## C49F5.7 – Acyl carrier protein, Caenorhabditis elegans [O17685]

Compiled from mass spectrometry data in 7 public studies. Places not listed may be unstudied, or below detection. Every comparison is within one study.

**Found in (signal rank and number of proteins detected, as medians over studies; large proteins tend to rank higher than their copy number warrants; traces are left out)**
- whole body | no. 1300 of 5100 (3 studies, 1300 to 1900)
- whole organism | no. 2600 of 4100 (2 studies, 2500 to 2600)

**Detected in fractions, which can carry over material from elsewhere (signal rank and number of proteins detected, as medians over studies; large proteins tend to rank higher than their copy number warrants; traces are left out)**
- whole-animal lysate, soluble fraction | no. 710 of 4000 (1 study)

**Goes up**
- whole L1 larvae of Caenorhabditis elegans (wild type N2); UV-B (60 mJ/cm2, 6 h) vs mock treatment: 2.1-fold (n=5)
- whole L1 larvae of Caenorhabditis elegans lin-52(n771) mutants; UV-B (60 mJ/cm2, 6 h) vs mock treatment: 1.8-fold (n=5)
- whole adult C. elegans worms; day 15 vs day 1 of adulthood, wild type: 2.2-fold (n=4)